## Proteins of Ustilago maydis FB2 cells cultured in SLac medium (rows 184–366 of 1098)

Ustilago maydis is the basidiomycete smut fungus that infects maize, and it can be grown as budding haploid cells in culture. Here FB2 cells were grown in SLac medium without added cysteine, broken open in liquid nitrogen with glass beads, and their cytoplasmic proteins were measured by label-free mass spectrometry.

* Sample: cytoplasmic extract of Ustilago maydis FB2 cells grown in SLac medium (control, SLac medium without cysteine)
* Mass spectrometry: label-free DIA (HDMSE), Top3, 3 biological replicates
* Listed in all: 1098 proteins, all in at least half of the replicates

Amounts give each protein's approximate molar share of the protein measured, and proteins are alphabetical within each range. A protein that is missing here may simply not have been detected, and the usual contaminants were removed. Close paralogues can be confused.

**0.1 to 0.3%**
gene name	description	matched species
CCP1	Cytochrome c peroxidase, mitochondrial	Mycosarcoma maydis
COX2	Cytochrome c oxidase subunit 2	Mycosarcoma maydis
EGD1	Nascent polypeptide-associated complex subunit beta	Mycosarcoma maydis
EGD2	Nascent polypeptide-associated complex subunit alpha	Mycosarcoma maydis
MCR1	NADH-cytochrome b5 reductase 2	Mycosarcoma maydis
PAL1	Phenylalanine ammonia-lyase	Mycosarcoma maydis
PIM1	Lon protease homolog_ mitochondrial	Mycosarcoma maydis
UMAG_00027	Uncharacterized protein	Mycosarcoma maydis
UMAG_00094	DJ-1/PfpI domain-containing protein	Mycosarcoma maydis
UMAG_00123	L-lactate dehydrogenase (Cytochrome b2)	Mycosarcoma maydis
UMAG_00594	Acetyltransferase component of pyruvate dehydrogenase complex	Mycosarcoma maydis
UMAG_00595	Aspartate aminotransferase	Mycosarcoma maydis
UMAG_00638	chitin deacetylase	Mycosarcoma maydis
UMAG_00672	Uricase	Mycosarcoma maydis
UMAG_00797	Adenosine kinase	Mycosarcoma maydis
UMAG_01205	Plasma membrane ATPase	Mycosarcoma maydis
UMAG_01318	40S ribosomal protein S12	Mycosarcoma maydis
UMAG_01619	Glycerol-3-phosphate dehydrogenase	Mycosarcoma maydis
UMAG_01708	Homoserine dehydrogenase	Mycosarcoma maydis
UMAG_01711	Glucose-methanol-choline oxidoreductase N-terminal domain-containing protein	Mycosarcoma maydis
UMAG_01835	Choline/carnitine acyltransferase domain-containing protein	Mycosarcoma maydis
UMAG_01872	Gmc type oxidoreductase	Mycosarcoma maydis
UMAG_01892	methylisocitrate lyase	Mycosarcoma maydis
UMAG_02208	Acyl-coenzyme A oxidase	Mycosarcoma maydis
UMAG_02300	Putative alpha-amylase	Mycosarcoma maydis
UMAG_02450	Eukaryotic translation initiation factor 5A	Mycosarcoma maydis
UMAG_02453	Superoxide dismutase	Mycosarcoma maydis
UMAG_02461	Dihydrolipoyl dehydrogenase	Mycosarcoma maydis
UMAG_02508	Aldehyde dehydrogenase (NADP(+)) ALD4	Ustilago maydis
UMAG_02703	fructose-bisphosphatase	Mycosarcoma maydis
UMAG_02774	Alternative oxidase	Mycosarcoma maydis
UMAG_03228	Uncharacterized protein	Mycosarcoma maydis
UMAG_03237	Ribosomal 40S subunit protein S20	Mycosarcoma maydis
UMAG_03298	Putative acetyl-CoA C-acetyltransferase	Mycosarcoma maydis
UMAG_03379	ER-bound oxygenase mpaB/mpaB'/Rubber oxygenase catalytic domain-containing protein	Mycosarcoma maydis
UMAG_03537	Putative ornithine carbamoyltransferase	Mycosarcoma maydis
UMAG_03571	Acetyl-CoA C-acetyltransferase	Mycosarcoma maydis
UMAG_03737	AMP-dependent synthetase/ligase domain-containing protein	Mycosarcoma maydis
UMAG_03854	Pyruvate dehydrogenase E1 component subunit alpha	Mycosarcoma maydis
UMAG_04128	Aminotransferase class V domain-containing protein	Mycosarcoma maydis
UMAG_04175	glycine dehydrogenase (aminomethyl-transferring)	Mycosarcoma maydis
UMAG_04833	Putative isovaleryl-CoA dehydrogenase	Mycosarcoma maydis
UMAG_04872	argininosuccinate synthase	Mycosarcoma maydis
UMAG_04972	Scaffold protein Nfu/NifU N-terminal domain-containing protein	Mycosarcoma maydis
UMAG_05032	CN hydrolase domain-containing protein	Mycosarcoma maydis
UMAG_05090	ATP synthase subunit gamma	Mycosarcoma maydis
UMAG_05105	Putative phosphate transport protein MIR1	Mycosarcoma maydis
UMAG_05134	Sacsin/Nov domain-containing protein	Mycosarcoma maydis
UMAG_05143	Putative nucleosome assembly protein I	Mycosarcoma maydis
UMAG_05170	Formate dehydrogenase	Mycosarcoma maydis
UMAG_05197	PIG-P domain-containing protein	Mycosarcoma maydis
UMAG_05270	Uncharacterized protein	Mycosarcoma maydis
UMAG_05339	Phosphoglycerate mutase	Mycosarcoma maydis
UMAG_05434	Putative Shwachman-Bodian-Diamond syndrome protein	Mycosarcoma maydis
UMAG_05465	Putative cytochrome-c oxidase chain V	Mycosarcoma maydis
UMAG_05521	Damage-control phosphatase ARMT1-like metal-binding domain-containing protein	Mycosarcoma maydis
UMAG_05695	Eukaryotic peptide chain release factor GTP-binding subunit	Mycosarcoma maydis
UMAG_05754	Probable electron transfer flavoprotein subunit alpha	Mycosarcoma maydis
UMAG_05984	NAD-specific glutamate dehydrogenase	Mycosarcoma maydis
UMAG_06105	Pyruvate dehydrogenase E1 component subunit beta	Mycosarcoma maydis
UMAG_06111	Isocitrate dehydrogenase	Mycosarcoma maydis
UMAG_06324	ATP synthase subunit 5_ mitochondrial	Mycosarcoma maydis
UMAG_10051	Ribosomal 60S subunit protein L31	Mycosarcoma maydis
UMAG_10089	GST C-terminal domain-containing protein	Mycosarcoma maydis
UMAG_10147	Ribosomal 60S subunit protein L12	Mycosarcoma maydis
UMAG_10232	Putative cytochrome b5	Mycosarcoma maydis
UMAG_10286	Nuclear transport factor 2	Mycosarcoma maydis
UMAG_10334	Ribosomal 40S subunit protein S3	Mycosarcoma maydis
UMAG_10507	Putative ubiquinol-cytochrome-c reductase Rieske iron-sulfur protein	Mycosarcoma maydis
UMAG_10548	ATP synthase subunit 4	Mycosarcoma maydis
UMAG_10598	Nucleoside diphosphate kinase	Mycosarcoma maydis
UMAG_10700	Ribosomal 60S subunit protein L30	Mycosarcoma maydis
UMAG_10787	fumarate hydratase	Mycosarcoma maydis
UMAG_10926	H(+)-transporting two-sector ATPase	Mycosarcoma maydis
UMAG_10976	Methyltransferase type 11 domain-containing protein	Mycosarcoma maydis
UMAG_11021	Putative TOM complex protein import receptor	Mycosarcoma maydis
UMAG_11142	Putative threonine synthase (O-p-homoserine p-lyase)	Mycosarcoma maydis
UMAG_11261	Ribosomal 40S subunit protein S17	Mycosarcoma maydis
UMAG_11436	Probable electron transfer flavoprotein subunit beta	Mycosarcoma maydis
UMAG_11511	RRM domain-containing protein	Mycosarcoma maydis
UMAG_11526	Ribosomal 60S subunit protein L11	Mycosarcoma maydis
UMAG_11590	Putative metalloendopeptidase contributor	Mycosarcoma maydis
UMAG_11625	Ribosomal 60S subunit protein L35	Mycosarcoma maydis
UMAG_11633	Putative aspartyl aminopeptidase	Mycosarcoma maydis
UMAG_11673	Ribosomal protein L9 domain-containing protein	Mycosarcoma maydis
UMAG_11716	40S ribosomal protein S21	Mycosarcoma maydis
UMAG_11720	Cystathionine beta-lyase	Mycosarcoma maydis
UMAG_11914	40S ribosomal protein S30	Mycosarcoma maydis
UMAG_15014	Importin N-terminal domain-containing protein	Mycosarcoma maydis

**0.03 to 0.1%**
symbol	protein name	organism
ADK1	Adenylate kinase	Mycosarcoma maydis
BIP1	Endoplasmic reticulum chaperone BIP1	Mycosarcoma maydis
CNE1	Calnexin	Mycosarcoma maydis
eff1-4	Effector family protein Eff1-4	Mycosarcoma maydis
HTA1/HTZ1	Histone H2A	Mycosarcoma maydis
HTB1	Histone H2B	Mycosarcoma maydis
NIP1	Eukaryotic translation initiation factor 3 subunit C	Mycosarcoma maydis
RCO1	Resveratrol cleavage oxygenase 1	Mycosarcoma maydis
TIF1	ATP-dependent RNA helicase eIF4A	Mycosarcoma maydis
UMAG_00005	Putative Benzoate 4-monooxygenase cytochrome P450	Mycosarcoma maydis
UMAG_00157	Pyruvate kinase	Mycosarcoma maydis
UMAG_00700	Enoyl reductase (ER) domain-containing protein	Mycosarcoma maydis
UMAG_00829	Uncharacterized protein	Mycosarcoma maydis
UMAG_00955	Putative stearoyl-CoA desaturase	Mycosarcoma maydis
UMAG_01245	Putative beta-isopropyl-malate dehydrogenase	Mycosarcoma maydis
UMAG_01269	NAD binding dehydrogenase	Mycosarcoma maydis
UMAG_01328	isocitrate dehydrogenase (NAD(+))	Mycosarcoma maydis
UMAG_01329	Putative isocitrate dehydrogenase (NAD(+)) IDH1	Mycosarcoma maydis
UMAG_01478	Putative ubiquinol cytochrome-c reductase core protein 2	Mycosarcoma maydis
UMAG_01747	MaoC-like domain-containing protein	Mycosarcoma maydis
UMAG_01984	Putative alcohol dehydrogenase I	Mycosarcoma maydis
UMAG_02158	Putative metallodipeptidase	Mycosarcoma maydis
UMAG_02217	Glutamate carboxypeptidase II	Mycosarcoma maydis
UMAG_02361	ATP synthase F1 subunit epsilon	Mycosarcoma maydis
UMAG_02445	Serine/threonine-protein phosphatase	Mycosarcoma maydis
UMAG_02581	Plasma membrane ATPase	Mycosarcoma maydis
UMAG_02693	Endothelin-converting enzyme 1	Mycosarcoma maydis
UMAG_02697	Signal recognition particle 54 kDa protein homolog	Mycosarcoma maydis
UMAG_02778	NADP-dependent oxidoreductase domain-containing protein	Mycosarcoma maydis
UMAG_02967	Nucleoside diphosphate kinase	Mycosarcoma maydis
UMAG_03083	Phosphoserine phosphatase	Mycosarcoma maydis
UMAG_03284	CipC-like antibiotic response protein	Ustilago maydis
UMAG_03402	Indole-3-acetaldehyde dehydrogenase	Mycosarcoma maydis
UMAG_03493	GrpE protein homolog	Mycosarcoma maydis
UMAG_03724	LHP1-RNA binding protein	Mycosarcoma maydis
UMAG_03833	Putative Rab family GTPase YPT1	Mycosarcoma maydis
UMAG_03845	Succinate dehydrogenase [ubiquinone] cytochrome b small subunit	Mycosarcoma maydis
UMAG_03977	Uncharacterized protein	Mycosarcoma maydis
UMAG_04014	Uncharacterized protein	Mycosarcoma maydis
UMAG_04046	Aldehyde dehydrogenase domain-containing protein	Mycosarcoma maydis
UMAG_04173	Coatomer subunit alpha	Mycosarcoma maydis
UMAG_04324	Acyl-coenzyme A oxidase	Mycosarcoma maydis
UMAG_04382	Putative methylcrotonoyl-CoA carboxylase biotin carboxylase chain	Mycosarcoma maydis
UMAG_04490	Uncharacterized protein	Mycosarcoma maydis
UMAG_04629	Acetyl-CoA carboxylase	Mycosarcoma maydis
UMAG_04715	SET domain-containing protein	Mycosarcoma maydis
UMAG_04716	V-type proton ATPase subunit C	Mycosarcoma maydis
UMAG_04761	SET protein (Protein phosphatase 2A inhibitor)	Mycosarcoma maydis
UMAG_04838	isopentenyl-diphosphate Delta-isomerase	Mycosarcoma maydis
UMAG_04971	Putative fumarate reductase	Mycosarcoma maydis
UMAG_05068	Putative Arylsulfatase	Mycosarcoma maydis
UMAG_05108	leucine--tRNA ligase	Mycosarcoma maydis
UMAG_05366	Copper acquisition factor BIM1-like domain-containing protein	Mycosarcoma maydis
UMAG_05446	Endoplasmic reticulum protein	Mycosarcoma maydis
UMAG_05564	HECT-type E3 ubiquitin transferase	Mycosarcoma maydis
UMAG_05584	UTP--glucose-1-phosphate uridylyltransferase	Mycosarcoma maydis
UMAG_05671	Acetylornithine aminotransferase	Mycosarcoma maydis
UMAG_06045	Urease	Mycosarcoma maydis
UMAG_06348	K Homology domain-containing protein	Mycosarcoma maydis
UMAG_10014	HMF1-Heat-shock induceable Inhibitor of cell Growth	Mycosarcoma maydis
UMAG_10059	Inhibitor I9 domain-containing protein	Mycosarcoma maydis
UMAG_10127	Ribosomal 60S subunit protein L21	Mycosarcoma maydis
UMAG_10176	Lysine--tRNA ligase	Mycosarcoma maydis
UMAG_10226	Calcineurin subunit B	Mycosarcoma maydis
UMAG_10357	Branched-chain-amino-acid aminotransferase	Mycosarcoma maydis
UMAG_10479	ATP synthase subunit K_ mitochondrial	Mycosarcoma maydis
UMAG_10607	NADH-ubiquinone oxidoreductase MLRQ subunit	Mycosarcoma maydis
UMAG_10644	Putative septin CDC10	Mycosarcoma maydis
UMAG_10820	Putative nadh-ubiquinone oxidoreductase	Mycosarcoma maydis
UMAG_10872	Nudix hydrolase domain-containing protein	Mycosarcoma maydis
UMAG_10879	5-hydroxyisourate hydrolase	Mycosarcoma maydis
UMAG_11012	Ankyrin repeat protein	Mycosarcoma maydis
UMAG_11096	Protein YOP1	Mycosarcoma maydis
UMAG_11098	Glutamine synthetase	Mycosarcoma maydis
UMAG_11202	Ribosomal 40S subunit protein S28	Mycosarcoma maydis
UMAG_11205	Putative Rab family GTPase YPT6	Mycosarcoma maydis
UMAG_11271	Putative AAA family ATPase CDC48	Mycosarcoma maydis
UMAG_11323	2-hydroxyacid dehydrogenase	Mycosarcoma maydis
UMAG_11353	Succinate--CoA ligase	Mycosarcoma maydis
UMAG_11496	tRNA-binding domain-containing protein	Mycosarcoma maydis
UMAG_11525	Serine/threonine-protein phosphatase	Ustilago maydis
UMAG_11535	Ribosomal 40S subunit protein S15	Mycosarcoma maydis
UMAG_11556	Putative enoyl-CoA hydratase	Mycosarcoma maydis
UMAG_11595	ABM domain-containing protein	Mycosarcoma maydis
UMAG_11688	Histone chaperone domain-containing protein	Mycosarcoma maydis
UMAG_11800	Putative heat shock protein Hsp88	Mycosarcoma maydis
UMAG_11906	Mitochondrial import inner membrane translocase subunit	Mycosarcoma maydis
UMAG_11938	SCP2 domain-containing protein	Mycosarcoma maydis
UMAG_11939	Cytochrome b5 heme-binding domain-containing protein	Mycosarcoma maydis
UMAG_12021	Isochorismatase-like domain-containing protein	Mycosarcoma maydis
UMAG_12044	Mitochondrial import inner membrane translocase subunit	Mycosarcoma maydis
UMAG_15005	Putative bifunctional carbamoylphosphate synthetase/aspartate transcarbamylase	Mycosarcoma maydis
UMAG_15008	Glucose-6-phosphate isomerase	Mycosarcoma maydis
UMAG_15047	Putative dynamin-like GTPase VPS1	Mycosarcoma maydis